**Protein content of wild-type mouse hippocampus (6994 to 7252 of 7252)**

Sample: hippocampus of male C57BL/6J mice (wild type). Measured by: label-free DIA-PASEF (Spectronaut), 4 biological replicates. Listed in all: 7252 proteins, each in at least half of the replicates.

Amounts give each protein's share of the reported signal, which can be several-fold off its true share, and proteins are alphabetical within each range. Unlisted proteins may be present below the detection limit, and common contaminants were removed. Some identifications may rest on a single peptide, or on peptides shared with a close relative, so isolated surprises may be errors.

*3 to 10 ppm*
• Ada
• Agmo
• Ahsa2
• Aig1
• Aldh1l2
• Alg3
• Ap4b1
• Apbb1ip
• Arap1
• Bod1l
• Brd9
• Btd
• Cacna1h
• Cbln2
• Cdc73
• Cgnl1
• Ciao2a
• Coil
• Col15a1
• Coprs
• Cpne9
• Crebbp
• Cwc22
• Cyp4f14
• Ddx47
• Dhx8
• Dnaaf5
• Dolpp1
• Dpf3
• Dusp22
• Eif1b
• Enho
• Epb42
• Evi2a
• Faap100
• Fam107b
• Fam114a1
• Fam20c
• Fmo1
• Gjb1
• Gle1
• Gm43951
• Golim4
• Hat1
• Ift172
• Ipo8
• Ireb2
• Itpr3
• Jam2
• Katnip
• Kcnd1
• Kctd3
• Kctd7
• Klhl42
• Klhl5
• Lbhd2
• Lsp1
• Malsu1
• Man2b2
• Mb
• Mcc
• Mcm3ap
• Men1
• Mettl1
• Mex3c
• N4bp3
• Nsun6
• Oard1
• Panx1
• Pdcd11
• Pdcl
• Pdgfrb
• Pdlim2
• Pipox
• Pkn2
• Plppr1
• Plxdc1
• Pml
• Prkrip1
• Qsox2
• Rbm19
• Rbm5
• Rdh12
• Reep3
• Rfc5
• Rprd2
• Rps6kb2
• Rsbn1
• Rxra
• S100a9
• Saysd1
• Scaf1
• Sh3rf3
• Slc30a7
• Slc9a3
• Spindoc
• Taf6
• Terf2ip
• Tmem130
• Tmem278
• Tnfaip3
• Tox4
• Tradd
• Trim36
• Ttll7
• Ugcg
• Ugdh
• Uggt2
• Unc5b
• Usp45
• Ust
• Uxs1
• Virma
• Zfp37
• Znf346
• Znf385b
• Zscan26

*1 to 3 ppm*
• Abcc5
• Afg2a
• Aldh1a7
• Alg6
• Anapc10
• Avil
• AW551984
• Bdh2
• Bola3
• C2cd2
• C9
• Cbx6
• Ccdc134
• Ccnl1
• Cdadc1
• Cdan1
• Cdh18
• Cers6
• Clip4
• Cmss1
• Coch
• Col6a1
• Cul7
• Cyb5d2
• Def8
• Dhx32
• Diablo
• Dnajc28
• Elmod3
• Entpd3
• Fads6
• Fam104a
• Fam196a
• Fat1
• Fbxo11
• Fbxo27
• Fbxo33
• Fgd6
• Flcn
• Foxo1
• Gbp6
• Ghdc
• Gon7
• Gpat4
• Gpatch8
• Grpel2
• Gtdc1
• H1-2
• H2bc14/H2bc18
• Ifngr1
• Ifngr2
• Ift27
• Igha
• Impa2
• Inip
• IntS13
• Ints14
• Kcnip1
• Kcnk4
• Kif13b
• Kpna2
• L3hypdh
• Lrrc41
• Map3k20
• Mdn1
• Med31
• Mitd1
• Mme
• Mocs1
• Mthfd2l
• Mup10
• Myo1e
• Myt1l
• Nfkbib
• Ninj1
• Notch1
• Ormdl3
• Parm1
• Pcf11
• Pdcd2
• Pdcd7
• Pde4dip
• Per1
• Pex3
• Pknox1
• Plxnb3
• Ptpn13
• Pum3
• Rab34
• Rbm4b
• Rbm7
• Rgs20
• Rsrc1
• Sanbr
• Scaf11
• Sergef
• Serhl
• Sgf29
• Sgk2
• Stk11ip
• Sugct
• Taf10
• Tbpl1
• Thap11
• Tmbim6
• Tmem145
• Tmem165
• Tmem59
• Trim65
• Trir
• Trmt1l
• Tspan18
• Tspoap1
• Ucp3
• Unkl
• Vash1
• Vma12
• Zfp651

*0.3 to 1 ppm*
• Brix1
• Cabin1
• Cartpt
• Ccdc74a
• Foxo3
• Ifit3
• Josd1
• Lpin1
• Pdzd2
• Pes1
• Ptpro
• S100a10
• Saal1
• Slc12a7
• Slc22a4
• Slc29a3
• Smarcad1
• Tepsin
• Trim37
• Tti2

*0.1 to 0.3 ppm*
• Dusp10
• Heatr1
• Ttc21a

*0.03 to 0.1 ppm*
• Kank2